## Acrorhagi compared with column tissue in the sea anemone Actinia fragacea

Acrorhagi are nematocyst-laden swellings on the upper column of some sea anemones, used in aggressive encounters with other anemones, whereas the column is the surrounding muscular body wall. Both tissues were dissected from Actinia fragacea collected on the Portuguese coast and their protein content compared. Proteins were identified against gene models of the related Actinia tenebrosa, so names come from homology.

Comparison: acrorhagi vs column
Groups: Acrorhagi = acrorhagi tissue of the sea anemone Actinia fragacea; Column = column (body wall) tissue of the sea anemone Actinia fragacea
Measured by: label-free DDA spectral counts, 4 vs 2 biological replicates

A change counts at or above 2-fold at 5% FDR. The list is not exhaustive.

Of 3359 proteins compared, none was higher and 1 lower in “Acrorhagi” than in “Column”.

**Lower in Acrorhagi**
LOC116303960 (Uncharacterized protein LOC116303960) [A0A6P8IT64]: 6x, 4/4 agree, q=0.02.

One protein, an uncharacterized protein, was detected as lower in acrorhagi than in column; it is also relatively abundant in mucus but low in tentacles and nematocyst preparations. The two tissues look largely similar in protein content, but the comparison rests on few replicates that are repeats from only three animals.